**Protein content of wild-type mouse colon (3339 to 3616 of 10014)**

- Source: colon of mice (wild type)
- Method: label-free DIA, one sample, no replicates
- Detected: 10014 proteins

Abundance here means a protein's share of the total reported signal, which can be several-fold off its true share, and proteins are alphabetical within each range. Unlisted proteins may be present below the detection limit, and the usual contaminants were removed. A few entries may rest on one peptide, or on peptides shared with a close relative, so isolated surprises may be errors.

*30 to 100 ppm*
{"gene name": "Ablim1", "protein": "Actin-binding LIM protein 1"}
{"gene name": "Acsf3", "protein": "Malonate--CoA ligase ACSF3, mitochondrial"}
{"gene name": "Acyp2", "protein": "Acylphosphatase-2"}
{"gene name": "Ada", "protein": "Adenosine deaminase"}
{"gene name": "Adnp", "protein": "Activity-dependent neuroprotector homeobox protein"}
{"gene name": "Akap9", "protein": "A-kinase anchor protein 9"}
{"gene name": "Alcam", "protein": "CD166 antigen"}
{"gene name": "Aldh4a1", "protein": "Delta-1-pyrroline-5-carboxylate dehydrogenase, mitochondrial"}
{"gene name": "Aldh5a1", "protein": "Succinate-semialdehyde dehydrogenase, mitochondrial"}
{"gene name": "Ammecr1l", "protein": "AMMECR1-like protein"}
{"gene name": "Ampd3", "protein": "AMP deaminase 3"}
{"gene name": "Amt", "protein": "Aminomethyltransferase, mitochondrial"}
{"gene name": "Anapc1", "protein": "Anaphase-promoting complex subunit 1"}
{"gene name": "Ankrd46", "protein": "Ankyrin repeat domain-containing protein 46"}
{"gene name": "Ano10", "protein": "Anoctamin-10"}
{"gene name": "Antkmt", "protein": "Adenine nucleotide translocase lysine N-methyltransferase"}
{"gene name": "Apaf1", "protein": "Apoptotic protease-activating factor 1"}
{"gene name": "Arid1a", "protein": "AT-rich interactive domain-containing protein 1A"}
{"gene name": "Arih1", "protein": "E3 ubiquitin-protein ligase ARIH1"}
{"gene name": "Asrgl1", "protein": "Isoaspartyl peptidase/L-asparaginase"}
{"gene name": "Atp6ap2", "protein": "Renin receptor"}
{"gene name": "Atpaf2", "protein": "ATP synthase mitochondrial F1 complex assembly factor 2"}
{"gene name": "Baz1b", "protein": "Tyrosine-protein kinase BAZ1B"}
{"gene name": "Bcas2", "protein": "Pre-mRNA-splicing factor SPF27"}
{"gene name": "Bcl2l1", "protein": "Bcl-2-like protein 1"}
{"gene name": "Bet1", "protein": "BET1 homolog"}
{"gene name": "Bri3bp", "protein": "BRI3-binding protein"}
{"gene name": "Bud23", "protein": "18S rRNA (guanine-N(7))-methyltransferase"}
{"gene name": "Cadm1", "protein": "Cell adhesion molecule 1"}
{"gene name": "Cap2", "protein": "Adenylyl cyclase-associated protein 2"}
{"gene name": "Cask", "protein": "Peripheral plasma membrane protein CASK"}
{"gene name": "Cbr4", "protein": "3-oxoacyl-[acyl-carrier-protein] reductase"}
{"gene name": "Cd36", "protein": "Platelet glycoprotein 4"}
{"gene name": "Cdc73", "protein": "Parafibromin"}
{"gene name": "Cdh11", "protein": "Cadherin-11"}
{"gene name": "Ces1f", "protein": "Carboxylesterase 1F"}
{"gene name": "Ces2c", "protein": "Acylcarnitine hydrolase"}
{"gene name": "Cgref1", "protein": "Cell growth regulator with EF hand domain protein 1"}
{"gene name": "Chchd4", "protein": "Mitochondrial intermembrane space import and assembly protein 40"}
{"gene name": "Chid1", "protein": "Chitinase domain-containing protein 1"}
{"gene name": "Cnot10", "protein": "CCR4-NOT transcription complex subunit 10"}
{"gene name": "Cnot3", "protein": "CCR4-NOT transcription complex subunit 3"}
{"gene name": "Cnot6", "protein": "CCR4-NOT transcription complex subunit 6"}
{"gene name": "Coa6", "protein": "Cytochrome c oxidase assembly factor 6 homolog"}
{"gene name": "Cog1", "protein": "Conserved oligomeric Golgi complex subunit 1"}
{"gene name": "Cog3", "protein": "Conserved oligomeric Golgi complex subunit 3"}
{"gene name": "Col15a1", "protein": "Collagen alpha-1(XV) chain"}
{"gene name": "Copz2", "protein": "Coatomer subunit zeta-2"}
{"gene name": "Cox7a2l", "protein": "Cytochrome c oxidase subunit 7A2-like, mitochondrial"}
{"gene name": "Cps1", "protein": "Carbamoyl-phosphate synthase [ammonia], mitochondrial"}
{"gene name": "Cpsf7", "protein": "Cleavage and polyadenylation specificity factor subunit 7"}
{"gene name": "Cstf3", "protein": "Cleavage stimulation factor subunit 3"}
{"gene name": "Ctnna2", "protein": "Catenin alpha-2"}
{"gene name": "Ctps2", "protein": "CTP synthase 2"}
{"gene name": "Ctsh", "protein": "Pro-cathepsin H"}
{"gene name": "Cul4b", "protein": "Cullin-4B"}
{"gene name": "Dhcr7", "protein": "7-dehydrocholesterol reductase"}
{"gene name": "Dhrs3", "protein": "Short-chain dehydrogenase/reductase 3"}
{"gene name": "Dhx29", "protein": "ATP-dependent RNA helicase DHX29"}
{"gene name": "Dimt1", "protein": "Dimethyladenosine transferase"}
{"gene name": "Dnajc1", "protein": "DnaJ homolog subfamily C member 1"}
{"gene name": "Dpp9", "protein": "Dipeptidyl peptidase 9"}
{"gene name": "Ece1", "protein": "Endothelin-converting enzyme 1"}
{"gene name": "Echdc1", "protein": "Ethylmalonyl-CoA decarboxylase"}
{"gene name": "Efemp1", "protein": "EGF-containing fibulin-like extracellular matrix protein 1"}
{"gene name": "Ei24", "protein": "Etoposide-induced protein 2.4"}
{"gene name": "Eif2d", "protein": "Eukaryotic translation initiation factor 2D"}
{"gene name": "Elapor1", "protein": "Endosome/lysosome-associated apoptosis and autophagy regulator 1"}
{"gene name": "Emc4", "protein": "ER membrane protein complex subunit 4"}
{"gene name": "Enah", "protein": "Protein enabled homolog"}
{"gene name": "Ensa", "protein": "Alpha-endosulfine"}
{"gene name": "Erlin1", "protein": "Erlin-1"}
{"gene name": "Etv6", "protein": "Transcription factor ETV6"}
{"gene name": "Exosc3", "protein": "Exosome complex component RRP40"}
{"gene name": "F2", "protein": "Prothrombin"}
{"gene name": "Fam136a", "protein": "Protein FAM136A"}
{"gene name": "Fcsk", "protein": "L-fucose kinase"}
{"gene name": "Fen1", "protein": "Flap endonuclease 1"}
{"gene name": "Fermt1", "protein": "Fermitin family homolog 1"}
{"gene name": "Fkbp8", "protein": "Peptidyl-prolyl cis-trans isomerase FKBP8"}
{"gene name": "Fxyd1", "protein": "Phospholemman"}
{"gene name": "Fxyd3", "protein": "FXYD domain-containing ion transport regulator 3"}
{"gene name": "Galnt6", "protein": "Polypeptide N-acetylgalactosaminyltransferase 6"}
{"gene name": "Get4", "protein": "Golgi to ER traffic protein 4 homolog"}
{"gene name": "Ggact", "protein": "Gamma-glutamylaminecyclotransferase"}
{"gene name": "Gid8", "protein": "Glucose-induced degradation protein 8 homolog"}
{"gene name": "Glmp", "protein": "Glycosylated lysosomal membrane protein"}
{"gene name": "Glod5", "protein": "Glyoxalase domain-containing protein 5"}
{"gene name": "Gsdmc2", "protein": "Gasdermin-C2"}
{"gene name": "Gstz1", "protein": "Maleylacetoacetate isomerase"}
{"gene name": "Gtf2b", "protein": "Transcription initiation factor IIB"}
{"gene name": "Heatr3", "protein": "HEAT repeat-containing protein 3"}
{"gene name": "Heatr5b", "protein": "HEAT repeat-containing protein 5B"}
{"gene name": "Hmgn1", "protein": "Non-histone chromosomal protein HMG-14"}
{"gene name": "Hnrnph2", "protein": "Heterogeneous nuclear ribonucleoprotein H2"}
{"gene name": "Hpdl", "protein": "4-hydroxyphenylpyruvate dioxygenase-like protein"}
{"gene name": "Hrg", "protein": "Histidine-rich glycoprotein"}
{"gene name": "Hspb6", "protein": "Heat shock protein beta-6"}
{"gene name": "Ifi211", "protein": "Interferon-activable protein 211"}
{"gene name": "Ifi27l2b", "protein": "Interferon alpha-inducible protein 27-like protein 2B"}
{"gene name": "Il18", "protein": "Interleukin-18"}
{"gene name": "Il1rn", "protein": "Interleukin-1 receptor antagonist protein"}
{"gene name": "Ilkap", "protein": "Integrin-linked kinase-associated serine/threonine phosphatase 2C"}
{"gene name": "Inava", "protein": "Innate immunity activator protein"}
{"gene name": "Inpp5a", "protein": "Inositol polyphosphate-5-phosphatase A"}
{"gene name": "Isca2", "protein": "Iron-sulfur cluster assembly 2 homolog, mitochondrial"}
{"gene name": "Itgb3", "protein": "Integrin beta-3"}
{"gene name": "Itsn2", "protein": "Intersectin-2"}
{"gene name": "Iws1", "protein": "Protein IWS1 homolog"}
{"gene name": "Kif20b", "protein": "Kinesin-like protein KIF20B"}
{"gene name": "Klf5", "protein": "Krueppel-like factor 5"}
{"gene name": "Krr1", "protein": "KRR1 small subunit processome component homolog"}
{"gene name": "Lamtor1", "protein": "Ragulator complex protein LAMTOR1"}
{"gene name": "Lcn2", "protein": "Neutrophil gelatinase-associated lipocalin"}
{"gene name": "Leo1", "protein": "RNA polymerase-associated protein LEO1"}
{"gene name": "Limk2", "protein": "LIM domain kinase 2"}
{"gene name": "Lpcat3", "protein": "Lysophospholipid acyltransferase 5"}
{"gene name": "Lsm2", "protein": "U6 snRNA-associated Sm-like protein LSm2"}
{"gene name": "Ltn1", "protein": "E3 ubiquitin-protein ligase listerin"}
{"gene name": "Luc7l3", "protein": "Luc7-like protein 3"}
{"gene name": "Man1a1", "protein": "Mannosyl-oligosaccharide 1,2-alpha-mannosidase IA"}
{"gene name": "Map1b", "protein": "Microtubule-associated protein 1B"}
{"gene name": "Map7", "protein": "Ensconsin"}
{"gene name": "Mapk10", "protein": "Mitogen-activated protein kinase 10"}
{"gene name": "Mboat1", "protein": "Membrane-bound glycerophospholipid O-acyltransferase 1"}
{"gene name": "Mgat2", "protein": "Alpha-1,6-mannosyl-glycoprotein 2-beta-N-acetylglucosaminyltransferase"}
{"gene name": "Minpp1", "protein": "Multiple inositol polyphosphate phosphatase 1"}
{"gene name": "Mlycd", "protein": "Malonyl-CoA decarboxylase, mitochondrial"}
{"gene name": "Mms19", "protein": "MMS19 nucleotide excision repair protein homolog"}
{"gene name": "Mon2", "protein": "Protein MON2 homolog"}
{"gene name": "Mrc1", "protein": "Macrophage mannose receptor 1"}
{"gene name": "Mrpl11", "protein": "Large ribosomal subunit protein uL11m"}
{"gene name": "Mrps11", "protein": "Small ribosomal subunit protein uS11m"}
{"gene name": "Mrps35", "protein": "Small ribosomal subunit protein mS35"}
{"gene name": "Mtmr2", "protein": "Phosphatidylinositol-3,5-bisphosphate 3-phosphatase MTMR2"}
{"gene name": "Mtor", "protein": "Serine/threonine-protein kinase mTOR"}
{"gene name": "Mtres1", "protein": "Mitochondrial transcription rescue factor 1"}
{"gene name": "Myd88", "protein": "Myeloid differentiation primary response protein MyD88"}
{"gene name": "Nat10", "protein": "RNA cytidine acetyltransferase"}
{"gene name": "Nde1", "protein": "Nuclear distribution protein nudE homolog 1"}
{"gene name": "Ndufaf2", "protein": "NADH dehydrogenase [ubiquinone] 1 alpha subcomplex assembly factor 2"}
{"gene name": "Nectin2", "protein": "Nectin-2"}
{"gene name": "Nlrx1", "protein": "NLR family member X1"}
{"gene name": "Noc2l", "protein": "Nucleolar complex protein 2 homolog"}
{"gene name": "Nol6", "protein": "Nucleolar protein 6"}
{"gene name": "Nosip", "protein": "Nitric oxide synthase-interacting protein"}
{"gene name": "Npm3", "protein": "Nucleoplasmin-3"}
{"gene name": "Nrde2", "protein": "Nuclear exosome regulator NRDE2"}
{"gene name": "Nrp2", "protein": "Neuropilin-2"}
{"gene name": "Nsa2", "protein": "Ribosome biogenesis protein NSA2 homolog"}
{"gene name": "Ntmt1", "protein": "N-terminal Xaa-Pro-Lys N-methyltransferase 1"}
{"gene name": "Nucks1", "protein": "Nuclear ubiquitous casein and cyclin-dependent kinase substrate 1"}
{"gene name": "Nup133", "protein": "Nuclear pore complex protein Nup133"}
{"gene name": "Nup210", "protein": "Nuclear pore membrane glycoprotein 210"}
{"gene name": "Nup50", "protein": "Nuclear pore complex protein Nup50"}
{"gene name": "Oas3", "protein": "2'-5'-oligoadenylate synthase 3"}
{"gene name": "Ogn", "protein": "Mimecan"}
{"gene name": "Osgep", "protein": "tRNA N6-adenosine threonylcarbamoyltransferase"}
{"gene name": "Otc", "protein": "Ornithine transcarbamylase, mitochondrial"}
{"gene name": "Oxa1l", "protein": "Mitochondrial inner membrane protein OXA1L"}
{"gene name": "Paox", "protein": "Peroxisomal N(1)-acetyl-spermine/spermidine oxidase"}
{"gene name": "Parp12", "protein": "Protein mono-ADP-ribosyltransferase PARP12"}
{"gene name": "Parp3", "protein": "Protein mono-ADP-ribosyltransferase PARP3"}
{"gene name": "Parp4", "protein": "Protein mono-ADP-ribosyltransferase PARP4"}
{"gene name": "Pcp4", "protein": "Calmodulin regulator protein PCP4"}
{"gene name": "Pcyox1l", "protein": "Prenylcysteine oxidase 1-like"}
{"gene name": "Pde4d", "protein": "3',5'-cyclic-AMP phosphodiesterase 4D"}
{"gene name": "Pdpr", "protein": "Pyruvate dehydrogenase phosphatase regulatory subunit, mitochondrial"}
{"gene name": "Pdss2", "protein": "All trans-polyprenyl-diphosphate synthase PDSS2"}
{"gene name": "Penk", "protein": "Proenkephalin-A"}
{"gene name": "Phax", "protein": "Phosphorylated adapter RNA export protein"}
{"gene name": "Pick1", "protein": "PRKCA-binding protein"}
{"gene name": "Pih1d1", "protein": "PIH1 domain-containing protein 1"}
{"gene name": "Pkn2", "protein": "Serine/threonine-protein kinase N2"}
{"gene name": "Pnpo", "protein": "Pyridoxine-5'-phosphate oxidase"}
{"gene name": "Podxl", "protein": "Podocalyxin"}
{"gene name": "Polr2c", "protein": "DNA-directed RNA polymerase II subunit RPB3"}
{"gene name": "Ppig", "protein": "Peptidyl-prolyl cis-trans isomerase G"}
{"gene name": "Ppm1f", "protein": "Protein phosphatase 1F"}
{"gene name": "Ppp1r9b", "protein": "Neurabin-2"}
{"gene name": "Prim1", "protein": "DNA primase small subunit"}
{"gene name": "Prkg1", "protein": "cGMP-dependent protein kinase 1"}
{"gene name": "Prkrip1", "protein": "PRKR-interacting protein 1"}
{"gene name": "Prmt3", "protein": "Protein arginine N-methyltransferase 3"}
{"gene name": "Prp4k", "protein": "Serine/threonine-protein kinase PRP4 homolog"}
{"gene name": "Ptk6", "protein": "Protein-tyrosine kinase 6"}
{"gene name": "Pttg1ip", "protein": "Pituitary tumor-transforming gene 1 protein-interacting protein"}
{"gene name": "Pum3", "protein": "Pumilio homolog 3"}
{"gene name": "Qki", "protein": "KH domain-containing RNA-binding protein QKI"}
{"gene name": "Qrich1", "protein": "Transcriptional regulator QRICH1"}
{"gene name": "Rab27b", "protein": "Ras-related protein Rab-27B"}
{"gene name": "Rab32", "protein": "Ras-related protein Rab-32"}
{"gene name": "Rab8b", "protein": "Ras-related protein Rab-8B"}
{"gene name": "Rabep2", "protein": "Rab GTPase-binding effector protein 2"}
{"gene name": "Rap1gap", "protein": "Rap1 GTPase-activating protein 1"}
{"gene name": "Rbbp5", "protein": "Retinoblastoma-binding protein 5"}
{"gene name": "Rbm12", "protein": "RNA-binding protein 12"}
{"gene name": "Rbpms2", "protein": "RNA-binding protein with multiple splicing 2"}
{"gene name": "Relch", "protein": "RAB11-binding protein RELCH"}
{"gene name": "Ret", "protein": "Proto-oncogene tyrosine-protein kinase receptor Ret"}
{"gene name": "Rfc2", "protein": "Replication factor C subunit 2"}
{"gene name": "Rnaseh2b", "protein": "Ribonuclease H2 subunit B"}
{"gene name": "Rnf126", "protein": "E3 ubiquitin-protein ligase RNF126"}
{"gene name": "Rnf2", "protein": "E3 ubiquitin-protein ligase RING2"}
{"gene name": "Sap30bp", "protein": "SAP30-binding protein"}
{"gene name": "Sbf1", "protein": "Myotubularin-related protein 5"}
{"gene name": "Scd2", "protein": "Stearoyl-CoA desaturase 2"}
{"gene name": "Scgn", "protein": "Secretagogin"}
{"gene name": "Sco1", "protein": "Protein SCO1 homolog, mitochondrial"}
{"gene name": "Sdhaf4", "protein": "Succinate dehydrogenase assembly factor 4, mitochondrial"}
{"gene name": "Selenoi", "protein": "Ethanolaminephosphotransferase 1"}
{"gene name": "Selenok", "protein": "Selenoprotein K"}
{"gene name": "Sh2d4a", "protein": "SH2 domain-containing protein 4A"}
{"gene name": "Slc1a4", "protein": "Neutral amino acid transporter A"}
{"gene name": "Slc2a4", "protein": "Solute carrier family 2, facilitated glucose transporter member 4"}
{"gene name": "Smndc1", "protein": "Survival of motor neuron-related-splicing factor 30"}
{"gene name": "Snap23", "protein": "Synaptosomal-associated protein 23"}
{"gene name": "Snf8", "protein": "Vacuolar-sorting protein SNF8"}
{"gene name": "Snx27", "protein": "Sorting nexin-27"}
{"gene name": "Sp100", "protein": "Nuclear autoantigen Sp-100"}
{"gene name": "Sptlc1", "protein": "Serine palmitoyltransferase 1"}
{"gene name": "Srpk1", "protein": "SRSF protein kinase 1"}
{"gene name": "Ssu72", "protein": "RNA polymerase II subunit A C-terminal domain phosphatase SSU72"}
{"gene name": "Stk38l", "protein": "Serine/threonine-protein kinase 38-like"}
{"gene name": "Stx4", "protein": "Syntaxin-4"}
{"gene name": "Sult1a1", "protein": "Sulfotransferase 1A1"}
{"gene name": "Sun1", "protein": "SUN domain-containing protein 1"}
{"gene name": "Suox", "protein": "Sulfite oxidase, mitochondrial"}
{"gene name": "Supt5h", "protein": "Transcription elongation factor SPT5"}
{"gene name": "Swap70", "protein": "Switch-associated protein 70"}
{"gene name": "Syvn1", "protein": "E3 ubiquitin-protein ligase synoviolin"}
{"gene name": "Szrd1", "protein": "SUZ RNA-binding domain-containing"}
{"gene name": "Tapbpl", "protein": "Tapasin-related protein"}
{"gene name": "Tapt1", "protein": "Transmembrane anterior posterior transformation protein 1"}
{"gene name": "Tbc1d8b", "protein": "TBC1 domain family member 8B"}
{"gene name": "Tbcc", "protein": "Tubulin-specific chaperone C"}
{"gene name": "Tep1", "protein": "Telomerase protein component 1"}
{"gene name": "Thoc1", "protein": "THO complex subunit 1"}
{"gene name": "Thoc6", "protein": "THO complex subunit 6 homolog"}
{"gene name": "Thumpd3", "protein": "tRNA (guanine(6)-N(2))-methyltransferase THUMP3"}
{"gene name": "Thy1", "protein": "Thy-1 membrane glycoprotein"}
{"gene name": "Timm17b", "protein": "Mitochondrial import inner membrane translocase subunit Tim17-B"}
{"gene name": "Tmcc3", "protein": "Transmembrane and coiled-coil domain protein 3"}
{"gene name": "Tmed1", "protein": "Transmembrane emp24 domain-containing protein 1"}
{"gene name": "Tmem119", "protein": "Transmembrane protein 119"}
{"gene name": "Tmem128", "protein": "Transmembrane protein 128"}
{"gene name": "Tmem182", "protein": "Transmembrane protein 182"}
{"gene name": "Tmem30b", "protein": "Cell cycle control protein 50B"}
{"gene name": "Tmem87a", "protein": "Transmembrane protein 87A"}
{"gene name": "Tmem9b", "protein": "Transmembrane protein 9B"}
{"gene name": "Tmprss4", "protein": "Transmembrane protease serine 4"}
{"gene name": "Tnnt3", "protein": "Troponin T, fast skeletal muscle"}
{"gene name": "Tor1aip1", "protein": "Torsin-1A-interacting protein 1"}
{"gene name": "Tprkb", "protein": "EKC/KEOPS complex subunit Tprkb"}
{"gene name": "Trim2", "protein": "Tripartite motif-containing protein 2"}
{"gene name": "Trim56", "protein": "E3 ubiquitin-protein ligase TRIM56"}
{"gene name": "Tsc22d4", "protein": "TSC22 domain family protein 4"}
{"gene name": "Tspan15", "protein": "Tetraspanin-15"}
{"gene name": "Ttc39b", "protein": "Tetratricopeptide repeat protein 39B"}
{"gene name": "Txnip", "protein": "Thioredoxin-interacting protein"}
{"gene name": "Uba1y", "protein": "Ubiquitin-like modifier-activating enzyme 1 Y"}
{"gene name": "Ube2f", "protein": "NEDD8-conjugating enzyme UBE2F"}
{"gene name": "Ube2g2", "protein": "Ubiquitin-conjugating enzyme E2 G2"}
{"gene name": "Unc93b1", "protein": "Protein unc-93 homolog B1"}
{"gene name": "Upf2", "protein": "Regulator of nonsense transcripts 2"}
{"gene name": "Uprt", "protein": "Uracil phosphoribosyltransferase homolog"}
{"gene name": "Urm1", "protein": "Ubiquitin-related modifier 1"}
{"gene name": "Usp25", "protein": "Ubiquitin carboxyl-terminal hydrolase 25"}
{"gene name": "Usp33", "protein": "Ubiquitin carboxyl-terminal hydrolase 33"}
{"gene name": "Vamp7", "protein": "Vesicle-associated membrane protein 7"}
{"gene name": "Vhl", "protein": "von Hippel-Lindau disease tumor suppressor"}
{"gene name": "Wdr4", "protein": "tRNA (guanine-N(7)-)-methyltransferase non-catalytic subunit WDR4"}
{"gene name": "Wdr45b", "protein": "WD repeat domain phosphoinositide-interacting protein 3"}
{"gene name": "Wdr82", "protein": "WD repeat-containing protein 82"}
{"gene name": "Xylb", "protein": "Xylulose kinase"}
{"gene name": "Yipf5", "protein": "Protein YIPF5"}
{"gene name": "Yrdc", "protein": "Threonylcarbamoyl-AMP synthase"}
{"gene name": "Znf865", "protein": "Zinc finger protein 865"}